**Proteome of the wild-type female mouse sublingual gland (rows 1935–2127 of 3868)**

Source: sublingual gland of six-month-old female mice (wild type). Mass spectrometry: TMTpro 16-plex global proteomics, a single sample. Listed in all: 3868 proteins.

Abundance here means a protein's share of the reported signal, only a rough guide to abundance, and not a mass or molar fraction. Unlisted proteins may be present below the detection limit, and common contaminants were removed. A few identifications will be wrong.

Mat2b: 67 ppm; Thyn1: 67 ppm; Pnkp: 67 ppm; Cavin3: 67 ppm; Ythdf3: 67 ppm; Skt: 67 ppm; Susd2: 67 ppm; Synj2bp: 67 ppm; Nfu1: 67 ppm; Farp1: 67 ppm; Aak1: 67 ppm; Setd3: 67 ppm.
Denr: 67 ppm; Tap1: 67 ppm; Nup155: 67 ppm; Pitpnb: 67 ppm; Chmp1a: 67 ppm; Plaa: 67 ppm; Rp2: 66 ppm; Srrm1: 66 ppm; Glrx: 66 ppm; Nudt5: 65 ppm; Pdk3: 65 ppm; Ppp3ca: 65 ppm.
Syne2: 65 ppm; Ap2s1: 65 ppm; Alad: 65 ppm; Serpinb11: 65 ppm; Dad1: 65 ppm; Snw1: 65 ppm; Bet1l: 65 ppm; Apool: 65 ppm; Efl1: 65 ppm; Hrg: 65 ppm; Gpx4: 65 ppm; Tollip: 65 ppm.
Prkacb: 65 ppm; Gpt2: 65 ppm; Slmap: 65 ppm; Yipf3: 65 ppm; Sgpl1: 65 ppm; Mri1: 64 ppm; Strn: 64 ppm; Pnpo: 64 ppm; Arhgef10l: 64 ppm; Eps15: 64 ppm; Arrb1: 64 ppm; Cd47: 64 ppm.
Csk: 64 ppm; Pfkp: 64 ppm; Hmbs: 64 ppm; Unc45a: 64 ppm; Acsl5: 64 ppm; C1qbp: 64 ppm; Ppm1a: 63 ppm; Luc7l3: 63 ppm; Llgl2: 63 ppm; Gstt1: 63 ppm; Pld4: 63 ppm; Stat3: 63 ppm.
Rbm10: 63 ppm; Rab27a: 63 ppm; Smarce1: 63 ppm; Ptges2: 63 ppm; Emc2: 63 ppm; Swap70: 63 ppm; Ipo7: 63 ppm; Cd63: 62 ppm; Gbe1: 62 ppm; Ano1: 62 ppm; Jpt2: 62 ppm; Mtrex: 62 ppm.
Epb41l1: 62 ppm; Bsg: 62 ppm; Cfl2: 62 ppm; Ero1a: 62 ppm; Macrod1: 62 ppm; Dnajc9: 62 ppm; Npepl1: 62 ppm; Rpa2: 62 ppm; Rigi: 62 ppm; Eci2: 62 ppm; Chchd6: 62 ppm; Lmod1: 62 ppm.
Faah: 61 ppm; Dnajb6: 61 ppm; Slc26a2: 61 ppm; Gfer: 61 ppm; Prpsap2: 61 ppm; Nfs1: 61 ppm; Snx1: 61 ppm; Mix23: 61 ppm; Chid1: 61 ppm; Cmpk2: 61 ppm; Raver1: 61 ppm; Cstf2: 61 ppm.
Hspa13: 61 ppm; Acacb: 61 ppm; Nhp2: 61 ppm; Znf207: 61 ppm; Adi1: 60 ppm; Dpp7: 60 ppm; Spats2l: 60 ppm; St14: 60 ppm; Alg2: 60 ppm; Tesc: 60 ppm; Naa15: 60 ppm; Inpp1: 60 ppm.
Sel1l: 60 ppm; Ggt1: 60 ppm; Mlycd: 60 ppm; Rad21: 60 ppm; Sra1: 60 ppm; Ctbp2: 59 ppm; Ptpn11: 59 ppm; Chchd4: 59 ppm; Stmn1: 59 ppm; Mprip: 59 ppm; Actl6a: 59 ppm; Timm9: 59 ppm.
Rhoc: 59 ppm; Rpe: 59 ppm; Apoc1: 59 ppm; Rprd1b: 59 ppm; Rab35: 59 ppm; Gphn: 59 ppm; Irf2bpl: 59 ppm; Sdr39u1: 59 ppm; Ociad1: 59 ppm; Shtn1: 59 ppm; Tomm40: 59 ppm; Pspc1: 58 ppm.
Akr1b7: 58 ppm; Pde2a: 58 ppm; Prkaa2: 58 ppm; Ddx39a: 58 ppm; Eif2b5: 58 ppm; Chp1: 57 ppm; Bzw2: 57 ppm; Kiaa2013: 57 ppm; Yipf4: 57 ppm; Klc4: 57 ppm; Tap2: 57 ppm; Ap3s1: 57 ppm.
Slain2: 57 ppm; Capns1: 57 ppm; Gna11: 57 ppm; Nup214: 57 ppm; Cfdp1: 57 ppm; Ubtf: 56 ppm; Eps8l2: 56 ppm; Slc27a1: 56 ppm; Tsc22d1: 56 ppm; Cldn3: 56 ppm; Dhrs1: 56 ppm; Tfam: 56 ppm.
Vrk1: 56 ppm; Pcyox1: 56 ppm; Orm1: 56 ppm; Sun2: 56 ppm; Cth: 56 ppm; Chmp2b: 56 ppm; Atg7: 55 ppm; Trabd: 55 ppm; Atp1b3: 55 ppm; Ace: 55 ppm; Ccdc22: 55 ppm; Myo1e: 55 ppm.
Sdf2: 55 ppm; Nqo2: 55 ppm; Cluh: 55 ppm; Lzic: 55 ppm; Top1: 55 ppm; Dnajc11: 55 ppm; Tsnax: 55 ppm; Ak1: 55 ppm; Ndufaf2: 55 ppm; Ngly1: 55 ppm; Vill: 55 ppm; Rock2: 55 ppm.
Thumpd1: 55 ppm; Nhlrc3: 55 ppm; Nufip2: 55 ppm; Ublcp1: 55 ppm; Atl2: 54 ppm; Mbnl1: 54 ppm; Cst3: 54 ppm; Selenom: 54 ppm; Cpsf7: 54 ppm; Itga3: 54 ppm; Cd9: 54 ppm; Micos13: 54 ppm.
Kank2: 54 ppm.